Bos taurus PYM1 (Partner of Y14 and mago)

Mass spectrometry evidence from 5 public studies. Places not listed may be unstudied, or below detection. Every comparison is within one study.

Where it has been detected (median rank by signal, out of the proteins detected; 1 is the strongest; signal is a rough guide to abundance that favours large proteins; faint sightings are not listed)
• testis | #680 of 4400 (1 study)
• cumulus cells | #1300 of 2100 (1 study)
• MDBK cells | #1600 of 3100 (1 study)
• MDBK cells (Bos taurus with Caprine alphaherpesvirus 1) | #1600 of 3100 (1 study)
• anterior pituitary | #2100 of 3800 (1 study)
• arcuate nucleus | #2600 of 4300 (1 study)